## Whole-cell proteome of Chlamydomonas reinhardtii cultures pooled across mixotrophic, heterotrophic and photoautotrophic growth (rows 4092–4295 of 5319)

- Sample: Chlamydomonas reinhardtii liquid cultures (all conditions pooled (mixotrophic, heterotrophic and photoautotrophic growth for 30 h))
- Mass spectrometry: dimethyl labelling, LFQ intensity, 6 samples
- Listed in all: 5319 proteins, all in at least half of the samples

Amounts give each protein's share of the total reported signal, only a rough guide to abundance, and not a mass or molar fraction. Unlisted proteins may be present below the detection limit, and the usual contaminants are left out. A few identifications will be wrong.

| rank | symbol | description | share (ppm) | found in |
| --- | --- | --- | --- | --- |
| 4092 | CHLRE_12g523500v5 | Derlin | 5.3 | 6/6 |
| 4093 | CHLRE_02g084600v5 | Uncharacterized protein | 5.3 | 5/6 |
| 4094 | CHLRE_06g306800v5 | non-specific serine/threonine protein kinase | 5.3 | 5/6 |
| 4095 | CHLRE_16g662150v5 | CCB1 | 5.3 | 6/6 |
| 4096 | CHLRE_06g273250v5 | Glycerol-3-phosphate acyltransferase | 5.3 | 4/6 |
| 4097 | CHLRE_06g307950v5 | Large ribosomal subunit protein bL9c | 5.3 | 5/6 |
| 4098 | CHLRE_17g735350v5 | Uncharacterized protein | 5.3 | 5/6 |
| 4099 | CHLRE_14g618950v5 | ER membrane protein complex subunit 10 | 5.3 | 6/6 |
| 4100 | CHLRE_13g572050v5 | Uncharacterized protein | 5.3 | 6/6 |
| 4101 | CHLRE_02g098850v5 | FAD/NAD(P)-binding domain-containing protein | 5.3 | 5/6 |
| 4102 | CHLRE_12g527850v5 | Uncharacterized protein | 5.3 | 4/6 |
| 4103 | CHLRE_03g184151v5 | N-acetyltransferase domain-containing protein | 5.3 | 5/6 |
| 4104 | CHLRE_10g441450v5 | Kri1-like C-terminal domain-containing protein | 5.3 | 4/6 |
| 4105 | CHLRE_04g217942v5 | Uncharacterized protein | 5.3 | 6/6 |
| 4106 | CHLRE_12g498800v5 | CRAL-TRIO domain-containing protein | 5.3 | 5/6 |
| 4107 | CHLRE_16g676200v5 | GB1/RHD3-type G domain-containing protein | 5.3 | 3/6 |
| 4108 | CHLRE_16g676800v5 | Guanylate cyclase domain-containing protein | 5.3 | 4/6 |
| 4109 | CHLRE_10g425750v5 | WD repeat domain phosphoinositide-interacting protein 3 | 5.3 | 5/6 |
| 4110 | CHLRE_02g086750v5 | RPA43 OB domain-containing protein | 5.3 | 4/6 |
| 4111 | CHLRE_03g163500v5 | Uncharacterized protein | 5.3 | 5/6 |
| 4112 | CHLRE_12g508350v5 | Uncharacterized protein | 5.2 | 5/6 |
| 4113 | CHLRE_06g293700v5 | Large ribosomal subunit protein bL12 C-terminal domain-containing protein | 5.2 | 6/6 |
| 4114 | CHLRE_16g694202v5 | MYND-type domain-containing protein | 5.2 | 4/6 |
| 4115 | CHLRE_01g043000v5 | Radical SAM core domain-containing protein | 5.2 | 4/6 |
| 4116 | CHLRE_11g475450v5 | Ataxin-3 homolog | 5.2 | 6/6 |
| 4117 | CHLRE_07g325722v5 | DEK-C domain-containing protein | 5.2 | 6/6 |
| 4118 | CHLRE_04g228350v5 | Dihydrolipoamide acetyltransferase component of pyruvate dehydrogenase complex | 5.2 | 5/6 |
| 4119 | CHLRE_03g163200v5 | NF-X1-type domain-containing protein | 5.2 | 4/6 |
| 4120 | CHLRE_15g636004v5 | Uncharacterized protein | 5.2 | 3/6 |
| 4121 | CHLRE_12g503400v5 | Pre-mRNA-splicing factor 38 | 5.2 | 6/6 |
| 4122 | Cre12.g538750.t1.2 |  | 5.2 | 5/6 |
| 4123 | CHLRE_16g681126v5 | Uncharacterized protein | 5.2 | 6/6 |
| 4124 | CHLRE_02g142050v5 | Uncharacterized protein | 5.2 | 4/6 |
| 4125 | CHLRE_13g584100v5 | Protein kinase domain-containing protein | 5.2 | 5/6 |
| 4126 | CHLRE_01g028850v5 | Uncharacterized protein | 5.2 | 5/6 |
| 4127 | CHLRE_01g006150v5 | Tr-type G domain-containing protein | 5.2 | 4/6 |
| 4128 | CHLRE_08g368400v5 | thioredoxin-disulfide reductase (NADPH) | 5.1 | 6/6 |
| 4129 | CHLRE_03g180200v5 | Uncharacterized protein | 5.1 | 6/6 |
| 4130 | CHLRE_09g389393v5 | YchJ-like middle NTF2-like domain-containing protein | 5.1 | 4/6 |
| 4131 | CHLRE_12g527500v5 | Uncharacterized protein | 5.1 | 6/6 |
| 4132 | CHLRE_09g401923v5 | Uncharacterized protein | 5.1 | 4/6 |
| 4133 | CHLRE_17g718750v5 | Uncharacterized protein | 5.1 | 4/6 |
| 4134 | CHLRE_03g206593v5 | MYND-type domain-containing protein | 5.1 | 4/6 |
| 4135 | CHLRE_02g110250v5 | J domain-containing protein | 5.1 | 4/6 |
| 4136 | CHLRE_17g715000v5 | 33 kDa chaperonin | 5.1 | 5/6 |
| 4137 | CHLRE_09g398650v5 | Splicing factor Cactin | 5.1 | 6/6 |
| 4138 | CHLRE_03g180350v5 | Cyclin-dependent kinases regulatory subunit | 5.1 | 6/6 |
| 4139 | CHLRE_04g231614v5 | Disease resistance R13L4/SHOC-2-like LRR domain-containing protein | 5.1 | 5/6 |
| 4140 | CHLRE_12g499900v5 | Vacuolar protein sorting-associated protein 29 | 5.1 | 3/6 |
| 4141 | CHLRE_13g563733v5 | mitogen-activated protein kinase kinase | 5.1 | 5/6 |
| 4142 | CHLRE_06g300650v5 | Uncharacterized protein | 5.1 | 6/6 |
| 4143 | CHLRE_10g453100v5 | LMBR1-like membrane protein | 5.1 | 4/6 |
| 4144 | CHLRE_06g263550v5 | Peroxiredoxin-like 2A | 5.1 | 5/6 |
| 4145 | CHLRE_04g226950v5 | Nas2 N-terminal domain-containing protein | 5.1 | 5/6 |
| 4146 | CHLRE_06g303850v5 | Uncharacterized protein | 5.1 | 4/6 |
| 4147 | CHLRE_06g284500v5 | Uncharacterized protein | 5.1 | 6/6 |
| 4148 | CHLRE_06g255250v5 | Uncharacterized protein | 5 | 5/6 |
| 4149 | CHLRE_17g704350v5 | VOC domain-containing protein | 5 | 4/6 |
| 4150 | CHLRE_03g205650v5 | Ubiquitin-like domain-containing protein | 5 | 4/6 |
| 4151 | CHLRE_01g000600v5 | NLE domain-containing protein | 5 | 4/6 |
| 4152 | CHLRE_16g679876v5 | Potassium channel tetramerisation-type BTB domain-containing protein | 5 | 5/6 |
| 4153 | CHLRE_07g338150v5 | RRM domain-containing protein | 5 | 4/6 |
| 4154 | CHLRE_01g049600v5 | CGL160/ATPI domain-containing protein | 5 | 4/6 |
| 4155 | CHLRE_12g525700v5 | Holocytochrome c-type synthase | 5 | 5/6 |
| 4156 | CHLRE_03g166750v5 | Protein kinase domain-containing protein | 5 | 4/6 |
| 4157 | CHLRE_03g170800v5 | CR027 protein | 5 | 4/6 |
| 4158 | CHLRE_02g081550v5 | Adenylate kinase isoenzyme 6 homolog | 5 | 3/6 |
| 4159 | CHLRE_02g095095v5 | Pherophorin domain-containing protein | 5 | 5/6 |
| 4160 | CHLRE_07g320900v5 | Phytanoyl-CoA dioxygenase | 5 | 5/6 |
| 4161 | CHLRE_13g589050v5 | RAMA domain-containing protein | 5 | 5/6 |
| 4162 | CHLRE_09g394100v5 | AP complex subunit sigma | 5 | 5/6 |
| 4163 | CHLRE_02g106150v5 | Peptidyl-prolyl cis-trans isomerase | 5 | 4/6 |
| 4164 | CHLRE_17g731250v5 | Small ribosomal subunit protein uS15c | 5 | 6/6 |
| 4165 | CHLRE_11g481900v5 | CID domain-containing protein | 5 | 6/6 |
| 4166 | CHLRE_08g385450v5 | Uncharacterized protein | 5 | 4/6 |
| 4167 | CHLRE_10g465650v5 | Nephrocystin 3-like N-terminal domain-containing protein | 5 | 5/6 |
| 4168 | CHLRE_09g414800v5 | Carboxypeptidase | 5 | 6/6 |
| 4169 | CHLRE_02g146000v5 | Uncharacterized protein | 5 | 3/6 |
| 4170 | CHLRE_01g023800v5 | Uncharacterized protein | 5 | 5/6 |
| 4171 | CHLRE_09g389900v5 | K Homology domain-containing protein | 5 | 6/6 |
| 4172 | CHLRE_07g347400v5 | G-patch domain-containing protein | 5 | 5/6 |
| 4173 | CHLRE_02g080500v5 | Uncharacterized protein | 5 | 6/6 |
| 4174 | CHLRE_12g552500v5 | ZNF380 coiled-coil domain-containing protein | 4.9 | 6/6 |
| 4175 | CHLRE_12g515550v5 | Uncharacterized protein | 4.9 | 5/6 |
| 4176 | CHLRE_03g185300v5 | Uncharacterized protein | 4.9 | 4/6 |
| 4177 | CHLRE_06g261026v5 | PDZ domain-containing protein | 4.9 | 5/6 |
| 4178 | CHLRE_13g574900v5 | 1,3-beta-glucan synthase | 4.9 | 6/6 |
| 4179 | CHLRE_06g301100v5 | Uncharacterized protein | 4.9 | 5/6 |
| 4180 | CHLRE_10g456900v5 | 5'-nucleotidase | 4.9 | 5/6 |
| 4181 | CHLRE_02g081450v5 | Large ribosomal subunit protein bL25 beta domain-containing protein | 4.9 | 4/6 |
| 4182 | CHLRE_15g634750v5 | Uncharacterized protein | 4.9 | 5/6 |
| 4183 | CHLRE_03g177650v5 | Uncharacterized protein | 4.9 | 4/6 |
| 4184 | CHLRE_14g623650v5 | alcohol dehydrogenase (NADP(+)) | 4.9 | 5/6 |
| 4185 | CHLRE_06g291600v5 | ethanolamine kinase | 4.9 | 5/6 |
| 4186 | CHLRE_05g232950v5 | Micro-fibrillar-associated protein 1 C-terminal domain-containing protein | 4.9 | 4/6 |
| 4187 | CHLRE_09g396772v5 | Peptidase M11 gametolysin domain-containing protein | 4.9 | 5/6 |
| 4188 | CHLRE_02g110600v5 | Uncharacterized protein | 4.9 | 6/6 |
| 4189 | CHLRE_17g730650v5 | VASt domain-containing protein | 4.9 | 4/6 |
| 4190 | CHLRE_09g391171v5 | Glutamine amidotransferase type-2 domain-containing protein | 4.9 | 4/6 |
| 4191 | CHLRE_01g025900v5 | RCC1-like domain-containing protein | 4.9 | 4/6 |
| 4192 | CHLRE_16g655900v5 | Uncharacterized protein | 4.9 | 6/6 |
| 4193 | CHLRE_07g319550v5 | FIST C-domain domain-containing protein | 4.8 | 4/6 |
| 4194 | CHLRE_11g479850v5 | Peptidyl-prolyl cis-trans isomerase | 4.8 | 5/6 |
| 4195 | CHLRE_06g310450v5 | General transcription factor TFIIB | 4.8 | 6/6 |
| 4196 | CHLRE_09g408300v5 | Uncharacterized protein | 4.8 | 3/6 |
| 4197 | CHLRE_09g406800v5 | Signal peptidase complex catalytic subunit SEC11 | 4.8 | 4/6 |
| 4198 | CHLRE_03g170150v5 | C2 domain-containing protein | 4.8 | 5/6 |
| 4199 | CHLRE_01g036600v5 | Exonuclease domain-containing protein | 4.8 | 6/6 |
| 4200 | CHLRE_03g172650v5 | Epsilon tubulin | 4.8 | 3/6 |
| 4201 | CHLRE_09g409050v5 | Ubiquitin thioesterase OTU | 4.8 | 6/6 |
| 4202 | IFT43 | Intraflagellar transport protein 43 | 4.8 | 4/6 |
| 4203 | CHLRE_14g630550v5 | PDZ domain-containing protein | 4.8 | 4/6 |
| 4204 | CHLRE_05g230900v5 | Phosphatidic acid phosphatase type 2/haloperoxidase domain-containing protein | 4.8 | 3/6 |
| 4205 | CHLRE_07g314600v5 | ribose-5-phosphate isomerase | 4.8 | 3/6 |
| 4206 | CHLRE_10g431650v5 | NAD(+) kinase | 4.8 | 5/6 |
| 4207 | CHLRE_12g529350v5 | Methyltransferase type 11 domain-containing protein | 4.8 | 6/6 |
| 4208 | CHLRE_11g478950v5 | Uncharacterized protein | 4.8 | 5/6 |
| 4209 | CHLRE_10g463900v5 | Uncharacterized protein | 4.8 | 4/6 |
| 4210 | CHLRE_10g418500v5 | Uncharacterized protein | 4.8 | 4/6 |
| 4211 | CHLRE_06g294400v5 | Nicastrin | 4.8 | 6/6 |
| 4212 | CHLRE_14g630301v5 | CRM domain-containing protein | 4.8 | 4/6 |
| 4213 | CHLRE_13g564500v5 | Uncharacterized protein | 4.8 | 3/6 |
| 4214 | CHLRE_16g665700v5 | F-box domain-containing protein | 4.8 | 5/6 |
| 4215 | CHLRE_12g555200v5 | Transmembrane protein | 4.8 | 4/6 |
| 4216 | CHLRE_01g001657v5 | DUF4470 domain-containing protein | 4.8 | 4/6 |
| 4217 | CHLRE_05g234636v5 | Radical SAM core domain-containing protein | 4.8 | 4/6 |
| 4218 | CHLRE_10g464850v5 | peptide-methionine (S)-S-oxide reductase | 4.8 | 4/6 |
| 4219 | CHLRE_04g230928v5 | Sulfhydryl oxidase | 4.8 | 6/6 |
| 4220 | CHLRE_03g196450v5 | Plus3 domain-containing protein | 4.8 | 6/6 |
| 4221 | CHLRE_06g278259v5 | FIST C-domain domain-containing protein | 4.8 | 4/6 |
| 4222 | CHLRE_06g250750v5 | ubiquitinyl hydrolase 1 | 4.8 | 4/6 |
| 4223 | CHLRE_03g202561v5 | PFU domain-containing protein | 4.8 | 5/6 |
| 4224 | CHLRE_13g570400v5 | ARMET C-terminal domain-containing protein | 4.8 | 4/6 |
| 4225 | CHLRE_12g554600v5 | Uncharacterized protein | 4.7 | 6/6 |
| 4226 | CHLRE_13g582755v5 | Uncharacterized protein | 4.7 | 5/6 |
| 4227 | CHLRE_13g590600v5 | Phosphodiesterase | 4.7 | 3/6 |
| 4228 | CHLRE_02g103150v5 | Uncharacterized protein | 4.7 | 4/6 |
| 4229 | CHLRE_01g049132v5 | ADP-ribosyl cyclase/cyclic ADP-ribose hydrolase | 4.7 | 6/6 |
| 4230 | CHLRE_12g537850v5 | CCB2 | 4.7 | 6/6 |
| 4231 | CHLRE_16g648050v5 | Uncharacterized protein | 4.7 | 4/6 |
| 4232 | CHLRE_12g523750v5 | Plastid lipid-associated protein/fibrillin conserved domain-containing protein | 4.7 | 3/6 |
| 4233 | CHLRE_01g041450v5 | PPM-type phosphatase domain-containing protein | 4.7 | 5/6 |
| 4234 | CHLRE_03g202897v5 | UBC core domain-containing protein | 4.7 | 4/6 |
| 4235 | CHLRE_02g095113v5 | CAP-Gly domain-containing protein | 4.7 | 5/6 |
| 4236 | CHLRE_08g382650v5 | Protein CASP | 4.7 | 4/6 |
| 4237 | CHLRE_02g103400v5 | Uncharacterized protein | 4.7 | 6/6 |
| 4238 | CHLRE_01g029350v5 | Uncharacterized protein | 4.7 | 5/6 |
| 4239 | CHLRE_16g680588v5 | BZIP domain-containing protein | 4.7 | 6/6 |
| 4240 | CHLRE_01g053950v5 | Uncharacterized protein | 4.7 | 5/6 |
| 4241 | CHLRE_08g370250v5 | Regulator of MON1-CCZ1 complex N-terminal domain-containing protein | 4.7 | 5/6 |
| 4242 | CHLRE_02g101850v5 | Uncharacterized protein | 4.7 | 5/6 |
| 4243 | CHLRE_09g412300v5 | Uncharacterized protein | 4.7 | 4/6 |
| 4244 | CHLRE_08g379450v5 | beta-galactosidase | 4.7 | 6/6 |
| 4245 | CHLRE_02g078650v5 | Peptidase M20 dimerisation domain-containing protein | 4.7 | 5/6 |
| 4246 | CHLRE_10g422450v5 | Hexosyltransferase | 4.7 | 4/6 |
| 4247 | CHLRE_07g348850v5 | Uncharacterized protein | 4.7 | 4/6 |
| 4248 | CHLRE_03g159950v5 | Uncharacterized protein | 4.7 | 4/6 |
| 4249 | Cre01.g023550.t1.1 |  | 4.7 | 3/6 |
| 4250 | CHLRE_03g144524v5 | Fungal lipase-type domain-containing protein | 4.7 | 4/6 |
| 4251 | CHLRE_06g248800v5 | Ribosome biogenesis protein SLX9 | 4.6 | 6/6 |
| 4252 | CHLRE_03g205697v5 | Uncharacterized protein | 4.6 | 6/6 |
| 4253 | CHLRE_16g652900v5 | RRM domain-containing protein | 4.6 | 5/6 |
| 4254 | CHLRE_02g113900v5 | Uncharacterized protein | 4.6 | 4/6 |
| 4255 | CHLRE_09g399550v5 | U-box domain-containing protein | 4.6 | 5/6 |
| 4256 | CHLRE_10g457500v5 | Association with the SNF1 complex (ASC) domain-containing protein | 4.6 | 3/6 |
| 4257 | CHLRE_13g606150v5 | Transmembrane protein | 4.6 | 4/6 |
| 4258 | CHLRE_04g217930v5 | Senescence domain-containing protein | 4.6 | 5/6 |
| 4259 | CHLRE_04g215750v5 | Uncharacterized protein | 4.6 | 5/6 |
| 4260 | CHLRE_12g558550v5 | AB hydrolase-1 domain-containing protein | 4.6 | 4/6 |
| 4261 | CHLRE_16g664400v5 | Profilin | 4.6 | 4/6 |
| 4262 | CHLRE_13g607000v5 | Peptidase M20 dimerisation domain-containing protein | 4.6 | 6/6 |
| 4263 | CHLRE_07g332150v5 | Complex 1 LYR protein domain-containing protein | 4.6 | 4/6 |
| 4264 | Cre03.g183850.t1.2 |  | 4.6 | 4/6 |
| 4265 | CHLRE_08g374950v5 | DUF155 domain-containing protein | 4.6 | 4/6 |
| 4266 | CHLRE_14g627050v5 | Uncharacterized protein | 4.6 | 5/6 |
| 4267 | CHLRE_08g382900v5 | Uncharacterized protein | 4.6 | 3/6 |
| 4268 | CHLRE_13g582201v5 | Nudix hydrolase domain-containing protein | 4.6 | 4/6 |
| 4269 | CHLRE_01g055550v5 | Uncharacterized protein | 4.6 | 6/6 |
| 4270 | CHLRE_07g319750v5 | ATP-dependent RNA helicase | 4.6 | 3/6 |
| 4271 | CHLRE_10g441050v5 | Zinc finger PHD-type domain-containing protein | 4.6 | 5/6 |
| 4272 | CHLRE_11g468700v5 | Coenzyme F420 hydrogenase | 4.5 | 3/6 |
| 4273 | CHLRE_02g091450v5 | Uncharacterized protein | 4.5 | 4/6 |
| 4274 | CHLRE_03g168650v5 | RNA polymerase II-associated protein 1 C-terminal domain-containing protein | 4.5 | 6/6 |
| 4275 | CHLRE_17g730250v5 | Uncharacterized protein | 4.5 | 4/6 |
| 4276 | CHLRE_08g380000v5 | Sulfatase-modifying factor enzyme-like domain-containing protein | 4.5 | 4/6 |
| 4277 | CHLRE_01g008850v5 | Protein transport protein sec16 | 4.5 | 5/6 |
| 4278 | CHLRE_17g718500v5 | Peptidase M11 gametolysin domain-containing protein | 4.5 | 5/6 |
| 4279 | CHLRE_16g695900v5 | Uncharacterized protein | 4.5 | 4/6 |
| 4280 | CHLRE_03g148000v5 | Uncharacterized protein | 4.5 | 5/6 |
| 4281 | CHLRE_01g046150v5 | Aminopeptidase P N-terminal domain-containing protein | 4.5 | 4/6 |
| 4282 | CHLRE_03g171550v5 | CR042 protein | 4.5 | 6/6 |
| 4283 | CHLRE_16g663350v5 | Uncharacterized protein | 4.5 | 6/6 |
| 4284 | CHLRE_06g278900v5 | Uncharacterized protein | 4.5 | 6/6 |
| 4285 | CHLRE_12g521400v5 | CobB/CobQ-like glutamine amidotransferase domain-containing protein | 4.5 | 4/6 |
| 4286 | CHLRE_08g382515v5 | CTLH domain-containing protein | 4.5 | 6/6 |
| 4287 | CHLRE_08g374400v5 | Probable cytosolic iron-sulfur protein assembly protein CIAO1 homolog | 4.5 | 5/6 |
| 4288 | CHLRE_06g260400v5 | Uncharacterized protein | 4.5 | 3/6 |
| 4289 | CHLRE_07g326200v5 | Uncharacterized protein | 4.5 | 6/6 |
| 4290 | CHLRE_15g636950v5 | Uncharacterized protein | 4.5 | 6/6 |
| 4291 | CHLRE_02g076150v5 | Uncharacterized protein | 4.5 | 5/6 |
| 4292 | CHLRE_13g587150v5 | Histone acetyltransferase | 4.5 | 6/6 |
| 4293 | CHLRE_03g143907v5 | Histone acetyltransferase | 4.5 | 5/6 |
| 4294 | CHLRE_16g687950v5 | Electron transfer flavoprotein subunit alpha | 4.4 | 6/6 |
| 4295 | CHLRE_17g726350v5 | Transmembrane 19 | 4.4 | 4/6 |